Mycobacterium tuberculosis Uncharacterized protein (Rv1893)

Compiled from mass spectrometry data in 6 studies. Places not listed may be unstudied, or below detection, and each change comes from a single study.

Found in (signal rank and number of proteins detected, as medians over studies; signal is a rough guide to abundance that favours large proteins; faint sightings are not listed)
cultured cells	no. 340 of 2500 (5 studies, 250 to 1700)

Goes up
culture filtrate of Mycobacterium tuberculosis clinical isolate S169 cultures; acid stress pH 4.5 vs pH 6.5: 3.8-fold (n=3)

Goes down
Mycobacterium tuberculosis H37Ra cells grown in 7H9 medium with OADC; corramycin (0.125x MIC, 5 d) vs DMSO: 2-fold (n=4)